== ND4 – NADH-ubiquinone oxidoreductase chain 4 in Homo sapiens ==

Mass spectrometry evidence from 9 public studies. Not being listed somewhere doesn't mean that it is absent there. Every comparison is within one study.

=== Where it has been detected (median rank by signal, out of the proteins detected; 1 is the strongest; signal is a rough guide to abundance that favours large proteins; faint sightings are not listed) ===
• heart	no. 1100 of 2800 (1 study)
• meninges	no. 1400 of 2400 (1 study)
• colon mucosa	no. 1700 of 3300 (1 study)
• meningioma	no. 1500 of 2100 (1 study)
• colon organoids	no. 2100 of 3300 (1 study)
• blood platelets	no. 2400 of 4100 (1 study)
• AML cells	no. 3300 of 5700 (1 study)
• breast	no. 4200 of 7300 (1 study)

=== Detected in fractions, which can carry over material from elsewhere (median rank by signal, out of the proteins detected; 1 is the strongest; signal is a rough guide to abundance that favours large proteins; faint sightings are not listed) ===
• kidney tubulointerstitium, cellular fraction	no. 480 of 2000 (1 study)
• glomerulus, cellular fraction	no. 650 of 2300 (1 study)

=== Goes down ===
• formalin-fixed paraffin-embedded pancreas tissue from people | acinar cell carcinoma vs normal | 1.7-fold (n=9)
• formalin-fixed paraffin-embedded pancreas tissue from people | pancreatoblastoma vs normal | 1.9-fold (n=9)
• formalin-fixed paraffin-embedded pancreas tissue from people | pancreatic ductal adenocarcinoma vs normal | 1.7-fold (n=9)